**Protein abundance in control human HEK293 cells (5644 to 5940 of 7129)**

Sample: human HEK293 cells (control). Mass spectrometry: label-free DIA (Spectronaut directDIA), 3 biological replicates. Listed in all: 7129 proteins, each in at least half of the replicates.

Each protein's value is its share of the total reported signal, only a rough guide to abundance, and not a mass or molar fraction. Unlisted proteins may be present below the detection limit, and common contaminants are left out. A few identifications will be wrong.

5644. LRCH4 — 9.1 ppm
5645. EPM2AIP1 — 9.1 ppm
5646. GAMT — 9.1 ppm
5647. IQSEC1 — 9.1 ppm
5648. Q6ZSR9 – Uncharacterized protein FLJ45252 — 9 ppm
5649. MED25 — 9 ppm
5650. SRA1 — 9 ppm
5651. SLC9A1 — 9 ppm
5652. ZNF143 — 9 ppm
5653. HMBOX1 — 9 ppm
5654. TSPYL2 — 9 ppm
5655. PGAP6 — 9 ppm
5656. TTC39C — 9 ppm
5657. SIN3B — 9 ppm
5658. MEIS1 — 9 ppm
5659. PMM1 — 9 ppm
5660. PUSL1 — 9 ppm
5661. NFIC — 9 ppm
5662. RUNX3 — 9 ppm, seen in 2 of 3
5663. DAGLB — 9 ppm
5664. RNF14 — 9 ppm
5665. DBR1 — 9 ppm
5666. CHPF2 — 9 ppm
5667. HMGCR — 9 ppm
5668. MANEAL — 9 ppm
5669. ZNF8 — 9 ppm
5670. TRUB2 — 8.9 ppm
5671. TBC1D10A — 8.9 ppm
5672. RBM33 — 8.9 ppm
5673. LGALS8 — 8.9 ppm
5674. FRYL — 8.9 ppm
5675. DIP2A — 8.9 ppm
5676. ADGRG6 — 8.9 ppm
5677. PTPN14 — 8.9 ppm
5678. NEXN — 8.9 ppm
5679. GDAP1 — 8.9 ppm
5680. ADAM22 — 8.9 ppm
5681. RLIG1 — 8.9 ppm
5682. SCAPER — 8.9 ppm
5683. PRPF39 — 8.9 ppm
5684. TRIM41 — 8.9 ppm
5685. GALE — 8.9 ppm
5686. SERPINF1 — 8.9 ppm
5687. ERI1 — 8.8 ppm
5688. DHRSX — 8.8 ppm
5689. HAUS8 — 8.8 ppm
5690. RHOBTB3 — 8.8 ppm
5691. UBAC1 — 8.8 ppm
5692. EIPR1 — 8.8 ppm
5693. LETMD1 — 8.8 ppm
5694. ANKRD44 — 8.8 ppm
5695. TBP — 8.8 ppm
5696. DDHD1 — 8.8 ppm
5697. PARP2 — 8.8 ppm
5698. AKT3 — 8.8 ppm
5699. SLC38A9 — 8.8 ppm
5700. ZZZ3 — 8.8 ppm
5701. ARRDC1 — 8.8 ppm
5702. ZWINT — 8.8 ppm
5703. TMEM164 — 8.8 ppm
5704. SPARC — 8.8 ppm
5705. RBP7 — 8.8 ppm
5706. INPP1 — 8.7 ppm
5707. RPP14 — 8.7 ppm
5708. MSH3 — 8.7 ppm
5709. MON1B — 8.7 ppm
5710. TAF3 — 8.7 ppm
5711. FKBP15 — 8.7 ppm
5712. DLG5 — 8.7 ppm
5713. SARM1 — 8.7 ppm
5714. RPS6KA5 — 8.7 ppm
5715. SCRN3 — 8.7 ppm
5716. KAT6A — 8.7 ppm
5717. BCL2L12 — 8.7 ppm, seen in 2 of 3
5718. ZBTB2 — 8.7 ppm
5719. CNOT4 — 8.7 ppm
5720. METTL15P1 — 8.7 ppm, seen in 2 of 3
5721. LRP5 — 8.7 ppm
5722. RRAGC — 8.7 ppm
5723. INTS6 — 8.7 ppm
5724. GPR137B — 8.7 ppm, seen in 2 of 3
5725. BCL11B — 8.7 ppm
5726. DUS1L — 8.7 ppm
5727. COBL — 8.7 ppm
5728. ANTXR1 — 8.7 ppm
5729. BPGM — 8.7 ppm
5730. TSC22D4 — 8.6 ppm
5731. WDR41 — 8.6 ppm
5732. FAM234A — 8.6 ppm
5733. PCSK6 — 8.6 ppm
5734. RADX — 8.6 ppm
5735. NHSL1 — 8.6 ppm
5736. NCKIPSD — 8.6 ppm
5737. MYBL2 — 8.6 ppm, seen in 2 of 3
5738. RBPMS — 8.6 ppm
5739. KIF18A — 8.6 ppm
5740. HJURP — 8.6 ppm, seen in 2 of 3
5741. MYH14 — 8.6 ppm
5742. OFD1 — 8.6 ppm
5743. ABHD6 — 8.6 ppm
5744. CCNT1 — 8.6 ppm
5745. TMEM243 — 8.6 ppm
5746. IQGAP3 — 8.6 ppm
5747. TUBB3 — 8.6 ppm
5748. MTFR2 — 8.6 ppm
5749. PNKD — 8.6 ppm
5750. ZNF787 — 8.6 ppm
5751. USP33 — 8.6 ppm
5752. MVB12A — 8.6 ppm
5753. TMEM63A — 8.6 ppm
5754. TBCEL — 8.6 ppm
5755. PGS1 — 8.6 ppm
5756. GIT2 — 8.6 ppm
5757. ARMC9 — 8.5 ppm
5758. CNOT7 — 8.5 ppm
5759. LIMD1 — 8.5 ppm
5760. DIPK1B — 8.5 ppm
5761. TTI1 — 8.5 ppm
5762. MANEA — 8.5 ppm
5763. SIX1 — 8.5 ppm
5764. ZNF574 — 8.5 ppm
5765. ZDHHC14 — 8.5 ppm
5766. CA12 — 8.5 ppm
5767. ARFGEF1 — 8.5 ppm
5768. KAT2A — 8.5 ppm
5769. CDK5RAP1 — 8.5 ppm
5770. C18orf21 — 8.5 ppm, seen in 2 of 3
5771. MAPKAPK2 — 8.5 ppm
5772. APPL2 — 8.5 ppm
5773. ZKSCAN8 — 8.5 ppm
5774. AP1G2 — 8.5 ppm
5775. OIP5 — 8.5 ppm
5776. L3HYPDH — 8.5 ppm
5777. RAB39A — 8.5 ppm
5778. USP30 — 8.5 ppm
5779. DHRS3 — 8.4 ppm
5780. MORC4 — 8.4 ppm
5781. RAVER2 — 8.4 ppm
5782. OSTC — 8.4 ppm
5783. NR2F2 — 8.4 ppm
5784. MGMT — 8.4 ppm
5785. ULBP3 — 8.4 ppm
5786. IREB2 — 8.4 ppm
5787. LRCH3 — 8.4 ppm
5788. GRID2 — 8.4 ppm, seen in 2 of 3
5789. XPO6 — 8.4 ppm
5790. MYCBP2 — 8.4 ppm
5791. ALKBH4 — 8.4 ppm, seen in 2 of 3
5792. DUSP12 — 8.4 ppm
5793. SORBS1 — 8.4 ppm
5794. RDH10 — 8.4 ppm
5795. MAP2K7 — 8.4 ppm
5796. ATAT1 — 8.4 ppm
5797. DLX6 — 8.3 ppm, seen in 2 of 3
5798. PCIF1 — 8.3 ppm
5799. FIBP — 8.3 ppm
5800. ALAS1 — 8.3 ppm
5801. MET — 8.3 ppm
5802. COG8 — 8.3 ppm
5803. MSX2 — 8.3 ppm
5804. PIGN — 8.3 ppm
5805. NUS1 — 8.3 ppm
5806. HMMR — 8.3 ppm
5807. RNF25 — 8.3 ppm
5808. GPC6 — 8.3 ppm
5809. METTL1 — 8.3 ppm
5810. KIF1B — 8.3 ppm
5811. ITGA8 — 8.3 ppm
5812. VPS11 — 8.3 ppm
5813. MED9 — 8.3 ppm
5814. PEX12 — 8.3 ppm
5815. CCDC88A — 8.3 ppm
5816. TTC27 — 8.3 ppm
5817. TAOK2 — 8.3 ppm
5818. SLC35E1 — 8.3 ppm
5819. WIPF1 — 8.3 ppm, seen in 2 of 3
5820. CRCP — 8.3 ppm
5821. TBC1D30 — 8.3 ppm, seen in 2 of 3
5822. KLHL11 — 8.3 ppm, seen in 2 of 3
5823. RASAL2 — 8.2 ppm
5824. RGS10 — 8.2 ppm
5825. MBIP — 8.2 ppm
5826. COL18A1 — 8.2 ppm
5827. SUMF1 — 8.2 ppm
5828. PCDHGC3 — 8.2 ppm
5829. ASCC1 — 8.2 ppm
5830. SP2 — 8.2 ppm
5831. ACD — 8.2 ppm, seen in 2 of 3
5832. PGGT1B — 8.2 ppm
5833. MLH1 — 8.2 ppm
5834. WDR37 — 8.2 ppm
5835. GCC1 — 8.2 ppm
5836. SNX15 — 8.2 ppm
5837. GPN3 — 8.1 ppm
5838. PIP4K2B — 8.1 ppm
5839. SEMA6A — 8.1 ppm
5840. C1orf159 — 8.1 ppm
5841. MDP1 — 8.1 ppm, seen in 2 of 3
5842. PANK2 — 8.1 ppm
5843. CLSTN1 — 8.1 ppm
5844. ITGB1BP1 — 8.1 ppm
5845. RASA1 — 8.1 ppm
5846. ATG12 — 8.1 ppm
5847. PTBP2 — 8.1 ppm
5848. LRIG1 — 8.1 ppm, seen in 2 of 3
5849. MAPT — 8.1 ppm
5850. GLTP — 8.1 ppm
5851. ELAPOR2 — 8.1 ppm
5852. ARB2A — 8.1 ppm
5853. RIOK2 — 8 ppm
5854. PSEN2 — 8 ppm
5855. DENND4C — 8 ppm
5856. OXLD1 — 8 ppm
5857. SLC26A6 — 8 ppm
5858. CCM2 — 8 ppm
5859. USP13 — 8 ppm
5860. PWWP2A — 8 ppm
5861. KAT14 — 8 ppm
5862. BIN3 — 8 ppm
5863. GTPBP2 — 8 ppm
5864. TTC17 — 8 ppm
5865. DCAF1 — 8 ppm
5866. SLC9A7 — 8 ppm
5867. RNF31 — 8 ppm
5868. SPRYD7 — 8 ppm
5869. CACHD1 — 8 ppm
5870. USP42 — 8 ppm
5871. LAMA4 — 8 ppm, seen in 2 of 3
5872. PDCD7 — 8 ppm
5873. CCDC126 — 8 ppm
5874. TMEM132E — 7.9 ppm
5875. KAT5 — 7.9 ppm, seen in 2 of 3
5876. ELL — 7.9 ppm
5877. PFKFB2 — 7.9 ppm, seen in 2 of 3
5878. ATP11A — 7.9 ppm
5879. MLST8 — 7.9 ppm
5880. PLCD3 — 7.9 ppm
5881. FUT11 — 7.9 ppm
5882. DCBLD2 — 7.9 ppm
5883. NRSN2 — 7.9 ppm
5884. LIMD2 — 7.9 ppm
5885. INPP5K — 7.9 ppm
5886. GALNS — 7.9 ppm
5887. HGSNAT — 7.9 ppm
5888. C6orf47 — 7.9 ppm
5889. EIF2AK3 — 7.9 ppm
5890. SERAC1 — 7.9 ppm
5891. RILPL1 — 7.9 ppm
5892. CCNL1 — 7.9 ppm
5893. AKT1 — 7.9 ppm
5894. CIAO3 — 7.8 ppm, seen in 2 of 3
5895. SHQ1 — 7.8 ppm
5896. BMPR1A — 7.8 ppm
5897. NIPA1 — 7.8 ppm
5898. TUT4 — 7.8 ppm
5899. ALKBH7 — 7.8 ppm
5900. FAM98C — 7.8 ppm
5901. CCDC106 — 7.8 ppm
5902. KLHDC4 — 7.8 ppm
5903. RAB29 — 7.8 ppm, seen in 2 of 3
5904. ANO8 — 7.8 ppm, seen in 2 of 3
5905. UHRF2 — 7.8 ppm
5906. EXO1 — 7.8 ppm
5907. DENND4A — 7.8 ppm
5908. SLC25A14 — 7.8 ppm, seen in 2 of 3
5909. MARVELD3 — 7.8 ppm, seen in 2 of 3
5910. CDAN1 — 7.8 ppm
5911. RANBP10 — 7.8 ppm
5912. POT1 — 7.8 ppm
5913. SH3PXD2B — 7.7 ppm
5914. TMEM132A — 7.7 ppm
5915. NGLY1 — 7.7 ppm
5916. EAPP — 7.7 ppm
5917. LENG1 — 7.7 ppm
5918. WDR81 — 7.7 ppm
5919. NDST1 — 7.7 ppm
5920. CEP85 — 7.7 ppm
5921. PHACTR2 — 7.7 ppm
5922. RPUSD4 — 7.7 ppm
5923. PLEKHG2 — 7.7 ppm, seen in 2 of 3
5924. ZNG1A — 7.7 ppm
5925. REEP3 — 7.7 ppm
5926. KIAA1143 — 7.7 ppm
5927. ALKBH1 — 7.7 ppm
5928. TAF12 — 7.7 ppm, seen in 2 of 3
5929. ANGEL2 — 7.7 ppm
5930. ZBTB40 — 7.7 ppm
5931. DOCK1 — 7.7 ppm
5932. FHIP2A — 7.7 ppm
5933. MOCS3 — 7.6 ppm
5934. IFI30 — 7.6 ppm
5935. VCPIP1 — 7.6 ppm
5936. TENM3 — 7.6 ppm
5937. METTL26 — 7.6 ppm
5938. ZYG11B — 7.6 ppm
5939. CLASRP — 7.6 ppm
5940. LMBRD2 — 7.6 ppm